**Danio rerio arhgap35a (Rho GTPase-activating protein 35)**

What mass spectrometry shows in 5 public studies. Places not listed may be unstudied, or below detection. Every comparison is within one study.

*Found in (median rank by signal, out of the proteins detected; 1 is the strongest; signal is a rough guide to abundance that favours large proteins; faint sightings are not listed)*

atrium; no. 1100 of 5300 (1 study)
ventricle; no. 1500 of 5000 (1 study)
liver; no. 2000 of 5200 (1 study)
PAC2 cells; no. 2300 of 6400 (1 study)
embryo; no. 2100 of 3800 (1 study)
larval trunk; no. 3000 of 6800 (1 study)